== MED16 (Mediator of RNA polymerase II transcription subunit 16) in Arabidopsis thaliana ==

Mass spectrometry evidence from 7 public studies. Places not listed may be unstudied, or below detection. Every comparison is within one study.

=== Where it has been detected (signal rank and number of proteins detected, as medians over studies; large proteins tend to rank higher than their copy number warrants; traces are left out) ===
• root  no. 4000 of 7600 (3 studies, 3400 to 4500)
• seedling  no. 4600 of 6800 (1 study)

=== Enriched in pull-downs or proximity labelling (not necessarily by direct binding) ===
• NRPD1-3xFLAG pull-down vs nrpd1-3 mutant without tag — anti-FLAG pull-downs from flowers of Arabidopsis thaliana — 11-fold (n=3)
• GBPL3-TurboID-3HA pull-down vs wild-type control pull-down — streptavidin pull-downs from biotin-treated 7-day-old Arabidopsis thaliana seedlings — quantified only in GBPL3 bait (n=2)
• RGA-TurboID pull-down vs GFP-TurboID control — streptavidin pull-downs from Arabidopsis thaliana seedlings expressing RGA-TurboID vs streptavidin pull-downs from Arabidopsis thaliana seedlings expressing GFP-TurboID — 4.6-fold (n=3)